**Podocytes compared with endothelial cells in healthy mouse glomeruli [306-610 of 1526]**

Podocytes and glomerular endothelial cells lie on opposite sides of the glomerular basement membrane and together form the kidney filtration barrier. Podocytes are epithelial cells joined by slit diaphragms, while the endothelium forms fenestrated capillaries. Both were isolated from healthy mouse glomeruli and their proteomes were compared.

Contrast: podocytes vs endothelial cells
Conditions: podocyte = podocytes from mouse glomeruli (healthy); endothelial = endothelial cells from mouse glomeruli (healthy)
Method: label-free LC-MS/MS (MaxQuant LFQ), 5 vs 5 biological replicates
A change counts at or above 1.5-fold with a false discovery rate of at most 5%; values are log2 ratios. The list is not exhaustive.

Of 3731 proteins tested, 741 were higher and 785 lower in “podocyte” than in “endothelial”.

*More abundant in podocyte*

| gene | protein name | log2 ratio | consistent replicates |
| --- | --- | --- | --- |
| Coro2b | Coronin-2B | +3.2 | 5/5 |
| Nck2 | Cytoplasmic protein NCK2 | +3.1 | 5/5 |
| Scrn2 | Secernin-2 | +3.1 | 5/5 |
| Csrp2 | Cysteine and glycine-rich protein 2 | +3.0 | 5/5 |
| Coro2a | Coronin-2A | +3.0 | 3/3 |
| Dst | Dystonin | +3.0 | 5/5 |
| Myo5b | Unconventional myosin-Vb | +3.0 | 5/5 |
| Slc27a3 | Long-chain fatty acid transport protein 3 | +3.0 | 5/5 |
| Cenpv | Centromere protein V | +3.0 | 5/5 |
| Actn4 | Alpha-actinin-4 | +3.0 | 5/5 |
| Plod2 | Procollagen-lysine,2-oxoglutarate 5-dioxygenase 2 | +3.0 | 5/5 |
| Epn3 | Epsin-3 | +3.0 | 5/5 |
| Pawr | PRKC apoptosis WT1 regulator protein | +2.9 | 5/5 |
| Golim4 | Golgi integral membrane protein 4 | +2.9 | 5/5 |
| Oplah | 5-oxoprolinase | +2.9 | 5/5 |
| Diaph2 | Protein diaphanous homolog 2 | +2.9 | 5/5 |
| Eml2 | Echinoderm microtubule-associated protein-like 2 | +2.9 | 5/5 |
| Arf6 | ADP-ribosylation factor 6 | +2.8 | 5/5 |
| Ephx2 | Bifunctional epoxide hydrolase 2 | +2.8 | 5/5 |
| Nos1ap | Carboxyl-terminal PDZ ligand of neuronal nitric oxide synthase protein | +2.8 | 5/5 |
| Patj | InaD-like protein | +2.8 | 5/5 |
| Myo1e | Unconventional myosin-Ie | +2.7 | 5/5 |
| St3gal6 | Type 2 lactosamine alpha-2,3-sialyltransferase | +2.7 | 5/5 |
| Fryl | FRY like transcription coactivator | +2.7 | 5/5 |
| Farp1 | FERM, ARHGEF and pleckstrin domain-containing protein 1 | +2.7 | 5/5 |
| Lrrfip1 | Leucine-rich repeat flightless-interacting protein 1 | +2.7 | 5/5 |
| Plekhg1 | Pleckstrin homology domain containing, family G (with RhoGef domain) member 1 | +2.6 | 5/5 |
| Nars2 | Asparaginyl-tRNA synthetase | +2.6 | 5/5 |
| Fnbp1l | Formin-binding protein 1-like | +2.6 | 5/5 |
| Dtnb | Dystrobrevin beta | +2.5 | 5/5 |
| Myzap | Myocardial zonula adherens protein | +2.5 | 5/5 |
| Actbl2 | Beta-actin-like protein 2 | +2.5 | 5/5 |
| Pld1 | Phospholipase D1 | +2.5 | 5/5 |
| Sh3d19 | SH3 domain-containing protein 19 | +2.5 | 2/2 |
| Gucy1a1 | Guanylate cyclase soluble subunit alpha-1 | +2.5 | 2/2 |
| Efnb1 | Ephrin-B1 | +2.5 | 5/5 |
| Plxnb2 | Plexin-B2 | +2.5 | 5/5 |
| Myo6 | Unconventional myosin-VI | +2.4 | 5/5 |
| Pgm3 | Phosphoacetylglucosamine mutase | +2.4 | 5/5 |
| Efhd2 | EF-hand domain-containing protein D2 | +2.4 | 5/5 |
| Abcb7 | Iron-sulfur clusters transporter ABCB7, mitochondrial | +2.4 | 5/5 |
| Snta1 | Alpha-1-syntrophin | +2.4 | 5/5 |
| Cfl2 | Cofilin-2 | +2.4 | 5/5 |
| Coro1a | Coronin-1A | +2.4 | 3/3 |
| Myo1d | Unconventional myosin-Id | +2.3 | 5/5 |
| Acot7 | Cytosolic acyl coenzyme A thioester hydrolase | +2.3 | 5/5 |
| Cd59a | CD59A glycoprotein | +2.3 | 4/4 |
| Uqcc2 | Ubiquinol-cytochrome c reductase complex assembly factor 2 | +2.3 | 5/5 |
| Pacsin3 | Protein kinase C and casein kinase II substrate protein 3 | +2.3 | 5/5 |
| Lrp1 | Prolow-density lipoprotein receptor-related protein 1 | +2.3 | 4/4 |
| Tubb2b | Tubulin beta-2B chain | +2.3 | 4/5 |
| Fahd2a | Oxaloacetate tautomerase Fahd2a, mitochondrial | +2.3 | 5/5 |
| Arpc5l | Actin-related protein 2/3 complex subunit 5-like protein | +2.3 | 5/5 |
| Sntb2 | Beta-2-syntrophin | +2.3 | 5/5 |
| Dlg1 | Disks large homolog 1 | +2.3 | 5/5 |
| Des | Desmin | +2.3 | 5/5 |
| Plekha5 | Pleckstrin homology domain containing, family A member 5 | +2.2 | 5/5 |
| Nhlrc2 | NHL repeat-containing protein 2 | +2.2 | 5/5 |
| B3gat3 | Galactosylgalactosylxylosylprotein 3-beta-glucuronosyltransferase 3 | +2.2 | 5/5 |
| Wls | Protein wntless homolog | +2.2 | 5/5 |
| Alb | Albumin | +2.2 | 5/5 |
| Optn | Optineurin | +2.2 | 5/5 |
| Arhgap23 | Rho GTPase-activating protein 23 | +2.2 | 5/5 |
| Nt5c3a | Cytosolic 5'-nucleotidase 3A | +2.1 | 5/5 |
| Rras2 | Ras-related protein R-Ras2 | +2.1 | 5/5 |
| Anxa4 | Annexin A4 | +2.1 | 5/5 |
| Bdh2 | Dehydrogenase/reductase SDR family member 6 | +2.1 | 3/3 |
| Serpina3k | Serine protease inhibitor A3K | +2.1 | 5/5 |
| Map3k20 | Mitogen-activated protein kinase kinase kinase 20 | +2.1 | 5/5 |
| Cd2ap | CD2-associated protein | +2.1 | 5/5 |
| Psmb5 | Proteasome subunit beta type-5 | +2.1 | 5/5 |
| Afap1 | Actin filament-associated protein 1 | +2.1 | 5/5 |
| Parp4 | Protein mono-ADP-ribosyltransferase PARP4 | +2.1 | 5/5 |
| Sil1 | Nucleotide exchange factor SIL1 | +2.1 | 4/4 |
| Ccdc134 | Coiled-coil domain-containing protein 134 | +2.1 | 5/5 |
| Flot2 | Flotillin-2 | +2.0 | 5/5 |
| Mpc2 | Mitochondrial pyruvate carrier 2 | +2.0 | 4/4 |
| Cmbl | Carboxymethylenebutenolidase homolog | +2.0 | 4/4 |
| Carnmt1 | Carnosine N-methyltransferase | +2.0 | 4/4 |
| Pgm1 | Phosphoglucomutase-1 | +2.0 | 5/5 |
| S100a11 | Protein S100-A11 | +1.9 | 4/4 |
| Pdlim2 | PDZ and LIM domain protein 2 | +1.9 | 5/5 |
| Lgals1 | Galectin-1 | +1.9 | 4/5 |
| Dnajb4 | DnaJ homolog subfamily B member 4 | +1.9 | 5/5 |
| Sacs | Sacsin | +1.9 | 4/4 |
| Tom1 | Target of Myb1 membrane trafficking protein | +1.9 | 5/5 |
| Parva | Alpha-parvin | +1.9 | 5/5 |
| Fndc3b | Fibronectin type III domain-containing protein 3B | +1.9 | 5/5 |
| Flot1 | Flotillin-1 | +1.9 | 5/5 |
| Rab3a | Ras-related protein Rab-3A | +1.9 | 4/4 |
| Fnbp1 | Formin-binding protein 1 | +1.8 | 5/5 |
| Lancl1 | Glutathione S-transferase LANCL1 | +1.8 | 5/5 |
| Cryzl2 | Quinone oxidoreductase-like protein 2 | +1.8 | 5/5 |
| Prdx3 | Thioredoxin-dependent peroxide reductase, mitochondrial | +1.8 | 5/5 |
| Nap1l1 | Nucleosome assembly protein 1-like 1 | +1.8 | 5/5 |
| Tpp1 | Tripeptidyl-peptidase 1 | +1.8 | 5/5 |
| Hacd3 | Very-long-chain (3R)-3-hydroxyacyl-CoA dehydratase 3 | +1.7 | 5/5 |
| Mars1 | Methionine--tRNA ligase, cytoplasmic | +1.7 | 5/5 |
| Arpc4 | Actin-related protein 2/3 complex subunit 4 | +1.7 | 5/5 |
| Actr2 | Actin-related protein 2 | +1.7 | 5/5 |
| Lims1 | LIM and senescent cell antigen-like-containing domain protein 1 | +1.7 | 5/5 |
| Dock8 | Dedicator of cytokinesis protein 8 | +1.7 | 4/4 |
| Ppat | Amidophosphoribosyltransferase | +1.7 | 5/5 |
| Magt1 | Dolichyl-diphosphooligosaccharide--protein glycosyltransferase subunit MAGT1 | +1.7 | 5/5 |
| Eef1e1 | Eukaryotic translation elongation factor 1 epsilon-1 | +1.7 | 4/4 |
| Klc2 | Kinesin light chain | +1.7 | 4/4 |
| Sgpl1 | Sphingosine-1-phosphate lyase 1 | +1.7 | 5/5 |
| Ldlrap1 | Low density lipoprotein receptor adapter protein 1 | +1.7 | 4/4 |
| Gnpda1 | Glucosamine-6-phosphate deaminase 1 | +1.7 | 5/5 |
| Trip6 | Thyroid receptor-interacting protein 6 | +1.7 | 5/5 |
| Vdac1 | Non-selective voltage-gated ion channel VDAC1 | +1.7 | 5/5 |

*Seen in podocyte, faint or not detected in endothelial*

| gene name | protein | replicates detected |
| --- | --- | --- |
| Folr1 | Folate receptor alpha | 5/5 |
| Manba | Beta-mannosidase | 5/5 |
| Prkcz | Protein kinase C zeta type | 4/5 |
| Slc25a29 | Mitochondrial basic amino acids transporter | 4/5 |
| Xpnpep2 | Xaa-Pro aminopeptidase 2 | 4/5 |
| Stx11 | Syntaxin-11 | 5/5 |
| Myo10 | Unconventional myosin-X | 5/5 |
| Mtcl1 | Microtubule cross-linking factor 1 | 5/5 |
| Erbb2 | Receptor tyrosine-protein kinase erbB-2 | 4/5 |
| Pgghg | Protein-glucosylgalactosylhydroxylysine glucosidase | 4/5 |
| Cdc42bpg | Serine/threonine-protein kinase MRCK gamma | 5/5 |
| Axl | Tyrosine-protein kinase receptor UFO | 4/5 |
| Tsr2 | Pre-rRNA-processing protein TSR2 homolog | 4/5 |
| C1qtnf7 | Complement C1q tumor necrosis factor-related protein 7 | 5/5 |
| Ngb | Neuroglobin | 4/5 |
| Mios | GATOR2 complex protein MIOS | 4/5 |
| Dcdc2 | Doublecortin domain-containing protein 2 | 4/5 |
| Pyroxd2 | Pyridine nucleotide-disulfide oxidoreductase domain-containing protein 2 | 4/5 |
| Nhlrc3 | NHL repeat-containing protein 3 | 4/5 |
| Gaa | Lysosomal alpha-glucosidase | 4/5 |
| Tacc2 | Transforming acidic coiled-coil-containing protein 2 | 4/5 |
| Xrcc6 | X-ray repair cross-complementing protein 6 | 4/5 |
| Ksr1 | Kinase suppressor of Ras 1 | 4/5 |
| Slc9a9 | Sodium/hydrogen exchanger 9 | 5/5 |
| Fbxo2 | F-box only protein 2 | 4/5 |
| Abca5 | Cholesterol transporter ABCA5 | 5/5 |
| Kiaa0319l | Dyslexia-associated protein KIAA0319-like protein | 4/5 |
| Akr1b8 | Aldose reductase-related protein 2 | 4/5 |
| Gramd4 | GRAM domain-containing protein 4 | 4/5 |
| Casz1 | Zinc finger protein castor homolog 1 | 4/5 |
| Utp4 | U3 small nucleolar RNA-associated protein 4 homolog | 4/5 |

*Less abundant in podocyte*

| gene | protein | log2 ratio | consistent replicates |
| --- | --- | --- | --- |
| Mgll | Monoglyceride lipase | -3.2 | 4/4 |
| Abcc4 | ATP-binding cassette sub-family C member 4 | -3.1 | 2/2 |
| Acap2 | Arf-GAP with coiled-coil, ANK repeat and PH domain-containing protein 2 | -3.1 | 4/4 |
| Peak1 | Inactive tyrosine-protein kinase PEAK1 | -3.1 | 3/3 |
| Dlc1 | Rho GTPase-activating protein 7 | -3.0 | 5/5 |
| Cd9 | CD9 antigen | -3.0 | 4/4 |
| Plcg1 | 1-phosphatidylinositol 4,5-bisphosphate phosphodiesterase gamma-1 | -3.0 | 4/4 |
| Sp100 | Nuclear autoantigen Sp-100 | -3.0 | 2/2 |
| Slc12a2 | Solute carrier family 12 member 2 | -3.0 | 5/5 |
| Inpp5a | Inositol polyphosphate-5-phosphatase A | -3.0 | 5/5 |
| Lbr | Delta(14)-sterol reductase LBR | -3.0 | 5/5 |
| Prxl2a | Peroxiredoxin-like 2A | -2.9 | 5/5 |
| Inpp1 | Inositol polyphosphate 1-phosphatase | -2.9 | 4/4 |
| Pitpnm2 | Membrane-associated phosphatidylinositol transfer protein 2 | -2.9 | 4/4 |
| Hspa12b | Heat shock 70 kDa protein 12B | -2.9 | 5/5 |
| C2cd2 | C2 domain-containing protein 2 | -2.8 | 3/3 |
| Hmbox1 | Homeobox-containing protein 1 | -2.8 | 2/2 |
| Prkd2 | Serine/threonine-protein kinase D2 | -2.8 | 3/3 |
| Prrc2a | Protein PRRC2A | -2.8 | 4/4 |
| Eml1 | Echinoderm microtubule-associated protein-like 1 | -2.8 | 5/5 |
| Ralb | Ras-related protein Ral-B | -2.8 | 4/4 |
| Plxnd1 | Plexin-D1 | -2.8 | 2/2 |
| Plcb3 | 1-phosphatidylinositol 4,5-bisphosphate phosphodiesterase beta-3 | -2.8 | 5/5 |
| Ppm1f | Protein phosphatase 1F | -2.8 | 5/5 |
| Numb | Protein numb homolog | -2.7 | 5/5 |
| Dock6 | Dedicator of cytokinesis protein 6 | -2.7 | 5/5 |
| Gda | Guanine deaminase | -2.7 | 2/2 |
| Crip2 | Cysteine-rich protein 2 | -2.7 | 5/5 |
| Ctnna1 | Catenin alpha-1 | -2.7 | 5/5 |
| Ddi2 | Protein DDI1 homolog 2 | -2.6 | 3/3 |
| Rin3 | Ras and Rab interactor 3 | -2.6 | 4/4 |
| Cav1 | Caveolin-1 | -2.6 | 5/5 |
| Dpysl3 | Dihydropyrimidinase-like 3 | -2.6 | 4/4 |
| Vasp | Vasodilator-stimulated phosphoprotein | -2.6 | 5/5 |
| Clic1 | Chloride intracellular channel protein 1 | -2.6 | 5/5 |
| Pdia5 | Protein disulfide-isomerase A5 | -2.6 | 5/5 |
| Asap1 | Arf-GAP with SH3 domain, ANK repeat and PH domain-containing protein 1 | -2.5 | 4/4 |
| Rps6ka4 | Ribosomal protein S6 kinase alpha-4 | -2.5 | 4/4 |
| Fabp5 | Fatty acid-binding protein 5 | -2.5 | 5/5 |
| Nbea | Neurobeachin | -2.5 | 2/2 |
| Stx2 | Syntaxin-2 | -2.5 | 5/5 |
| Pdlim7 | PDZ and LIM domain protein 7 | -2.5 | 5/5 |
| Man2a1 | Alpha-mannosidase 2 | -2.5 | 5/5 |
| Hpcal1 | Hippocalcin-like protein 1 | -2.5 | 5/5 |
| Dnmt1 | DNA (cytosine-5)-methyltransferase 1 | -2.5 | 4/4 |
| Luzp1 | Leucine zipper protein 1 | -2.5 | 5/5 |
| Flnb | Filamin-B | -2.4 | 5/5 |
| Fmnl3 | Formin-like protein 3 | -2.4 | 5/5 |
| Nck1 | SH2/SH3 adapter protein Nck1 | -2.4 | 5/5 |
| Cyp20a1 | Cytochrome P450 20A1 | -2.4 | 5/5 |
| Tspan14 | Tetraspanin-14 | -2.4 | 4/4 |
| Hmgb2 | High mobility group protein B2 | -2.4 | 3/3 |
| Inpp5k | Inositol polyphosphate 5-phosphatase K | -2.4 | 3/3 |
| Myo1c | Unconventional myosin-Ic | -2.3 | 5/5 |
| Mindy1 | Ubiquitin carboxyl-terminal hydrolase MINDY-1 | -2.3 | 4/4 |
| Pip4k2a | Phosphatidylinositol 5-phosphate 4-kinase type-2 alpha | -2.3 | 5/5 |
| Sorbs2 | Sorbin and SH3 domain containing 2 | -2.2 | 5/5 |
| Riox1 | Ribosomal oxygenase 1 | -2.2 | 2/2 |
| Cggbp1 | CGG triplet repeat-binding protein 1 | -2.2 | 4/4 |
| Gne | Bifunctional UDP-N-acetylglucosamine 2-epimerase/N-acetylmannosamine kinase | -2.2 | 2/2 |
| Skt | Sickle tail protein | -2.2 | 5/5 |
| Hmga2 | High mobility group protein HMGI-C | -2.2 | 3/3 |
| Add1 | Alpha-adducin | -2.2 | 5/5 |
| B2m | Beta-2-microglobulin | -2.2 | 4/4 |
| Atp5pf | ATP synthase peripheral stalk subunit F6, mitochondrial | -2.2 | 5/5 |
| Lrrc8a | Volume-regulated anion channel subunit LRRC8A | -2.2 | 3/3 |
| Lmcd1 | LIM and cysteine-rich domains protein 1 | -2.2 | 4/4 |
| Cdc42ep1 | Cdc42 effector protein 1 | -2.2 | 4/4 |
| Slco2a1 | Solute carrier organic anion transporter family member 2A1 | -2.2 | 5/5 |
| Rad23b | UV excision repair protein RAD23 homolog B | -2.2 | 4/4 |
| Sorbs3 | Vinexin | -2.1 | 5/5 |
| Myo1b | Unconventional myosin-Ib | -2.1 | 4/5 |
| Git1 | ARF GTPase-activating protein GIT1 | -2.1 | 5/5 |
| Cdk17 | Cyclin-dependent kinase 17 | -2.1 | 5/5 |
| Coro1c | Coronin-1C | -2.1 | 5/5 |
| Chd2 | Chromodomain-helicase-DNA-binding protein 2 | -2.1 | 5/5 |
| Atrx | Transcriptional regulator ATRX | -2.0 | 4/4 |
| Cds2 | Phosphatidate cytidylyltransferase 2 | -2.0 | 5/5 |
| Lrrc8c | Volume-regulated anion channel subunit LRRC8C | -2.0 | 2/2 |
| C2cd2l | Phospholipid transfer protein C2CD2L | -2.0 | 3/3 |
| Trip10 | Cdc42-interacting protein 4 | -2.0 | 5/5 |
| Arhgef7 | Rho guanine nucleotide exchange factor 7 | -2.0 | 5/5 |
| Tmpo | Lamina-associated polypeptide 2, isoforms alpha/zeta | -2.0 | 5/5 |
| Syne3 | Nesprin-3 | -2.0 | 3/3 |
| Pald1 | Paladin | -2.0 | 5/5 |
| Rfk | Riboflavin kinase | -2.0 | 3/3 |
| Taok2 | Serine/threonine-protein kinase TAO2 | -2.0 | 2/2 |
| Raver1 | Ribonucleoprotein PTB-binding 1 | -2.0 | 3/3 |
| Naalad2 | N-acetylated-alpha-linked acidic dipeptidase 2 | -2.0 | 2/2 |
| Ifi47 | GTP-binding protein | -2.0 | 3/3 |
| Hspb1 | Heat shock protein beta-1 | -2.0 | 4/4 |
| Poldip3 | Polymerase delta-interacting protein 3 | -2.0 | 4/4 |
| C4b | Complement C4-B | -2.0 | 5/5 |
| Cep135 | Centrosomal protein of 135 kDa | -1.9 | 5/5 |
| Son | Protein SON | -1.9 | 5/5 |
| Gnai1 | Guanine nucleotide-binding protein G(i) subunit alpha-1 | -1.9 | 5/5 |
| Zc3h11a | Zinc finger CCCH domain-containing protein 11A | -1.9 | 4/4 |
| Sfxn3 | Sideroflexin-3 | -1.9 | 5/5 |
| Serpinb1a | Leukocyte elastase inhibitor A | -1.9 | 2/2 |
| Itga8 | Integrin alpha-8 | -1.9 | 2/2 |
| Arhgef2 | Rho guanine nucleotide exchange factor 2 | -1.9 | 4/4 |
| Psmb10 | Proteasome subunit beta type-10 | -1.9 | 3/3 |
| Add3 | Gamma-adducin | -1.9 | 5/5 |
| Ranbp3 | Ran-binding protein 3 | -1.9 | 5/5 |
| Fkbp1a | Peptidyl-prolyl cis-trans isomerase FKBP1A | -1.9 | 5/5 |
| Ctnnb1 | Catenin beta-1 | -1.9 | 3/3 |
| Cast | Calpastatin | -1.9 | 5/5 |
| Anp32a | Acidic leucine-rich nuclear phosphoprotein 32 family member A | -1.9 | 5/5 |
| Fhl3 | Four and a half LIM domains protein 3 | -1.9 | 3/3 |
| Ppp5c | Serine/threonine-protein phosphatase 5 | -1.8 | 3/3 |
| Dgkh | Diacylglycerol kinase eta | -1.8 | 5/5 |

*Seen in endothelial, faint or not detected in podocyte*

| gene name | protein | replicates detected |
| --- | --- | --- |
| Sox17 | Transcription factor SOX-17 | 5/5 |
| Tbx3 | T-box transcription factor TBX3 | 5/5 |
| Adgre5 | Adhesion G protein-coupled receptor E5 | 5/5 |
| Ifit1 | Antiviral innate immune response effector IFIT1 | 5/5 |
| Bst2 | Bone marrow stromal antigen 2 | 4/5 |
| Arfgap3 | ADP-ribosylation factor GTPase-activating protein 3 | 5/5 |
| Wac | WW domain-containing adapter protein with coiled-coil | 4/5 |
| Trim65 | E3 ubiquitin-protein ligase TRIM65 | 5/5 |
| Fgf1 | Fibroblast growth factor 1 | 5/5 |
| Stim2 | Stromal interaction molecule 2 | 5/5 |
| Ifi44 | Interferon-induced protein 44 | 5/5 |
| Abhd10 | Palmitoyl-protein thioesterase ABHD10, mitochondrial | 4/5 |
| Abi3 | ABI gene family member 3 | 5/5 |
| Grap | GRB2-related adapter protein | 5/5 |
| Snx7 | Sorting nexin-7 | 5/5 |
| Dbi | Acyl-CoA-binding protein | 4/5 |
| Meis2/Meis1 | Homeobox protein Meis2 | 5/5 |
| S100a4 | Protein S100-A4 | 5/5 |
| Phf11 | PHD finger protein 11 | 5/5 |
| Gabarapl2 | Gamma-aminobutyric acid receptor-associated protein-like 2 | 4/5 |
| Cwc15 | Spliceosome-associated protein CWC15 homolog | 4/5 |
| Fli1 | Friend leukemia integration 1 transcription factor | 4/5 |
| Cbfb | Core-binding factor subunit beta | 5/5 |
| Frmd4a | FERM domain-containing protein 4A | 5/5 |
| Cd300lg | CMRF35-like molecule 9 | 5/5 |
| Bpnt2 | Golgi-resident adenosine 3',5'-bisphosphate 3'-phosphatase | 4/5 |
| Slc30a1 | Proton-coupled zinc antiporter SLC30A1 | 5/5 |
| Fkbp11 | Peptidyl-prolyl cis-trans isomerase FKBP11 | 5/5 |
| Sgpp1 | Sphingosine-1-phosphate phosphatase 1 | 5/5 |
| Efnb2 | Ephrin-B2 | 5/5 |
| Marcksl1 | MARCKS-related protein | 5/5 |
| Tbc1d2b | TBC1 domain family member 2B | 5/5 |
| Acvrl1 | Activin receptor type-1-like | 5/5 |
| Ednrb | Endothelin receptor type B | 5/5 |
| Itgb3 | Integrin beta-3 | 5/5 |
| Ptprg | Receptor-type tyrosine-protein phosphatase gamma | 5/5 |
| Mcm7 | DNA replication licensing factor MCM7 | 5/5 |
| Mcm6 | DNA replication licensing factor MCM6 | 5/5 |
| Rasgrp2 | RAS guanyl-releasing protein 2 | 4/5 |
| Rgs3 | Regulator of G-protein signaling 3 | 5/5 |
| Chrm3 | Muscarinic acetylcholine receptor M3 | 5/5 |
| Cnrip1 | CB1 cannabinoid receptor-interacting protein 1 | 4/5 |
| Slc6a6 | Sodium- and chloride-dependent taurine transporter | 4/5 |
| Arap1 | Arf-GAP with Rho-GAP domain, ANK repeat and PH domain-containing protein 1 | 4/5 |
| Cyria | CYFIP-related Rac1 interactor A | 5/5 |
| Sh2d3c | SH2 domain-containing protein 3C | 5/5 |
| Slc12a6 | Solute carrier family 12 member 6 | 5/5 |
| Mmrn2 | Multimerin-2 | 5/5 |
| Cldn15 | Claudin-15 | 4/5 |
| Eif2ak2 | Interferon-induced, double-stranded RNA-activated protein kinase | 5/5 |
| Cntfr | Ciliary neurotrophic factor receptor subunit alpha | 4/5 |
| H1f10 | H1 histone family, member X | 5/5 |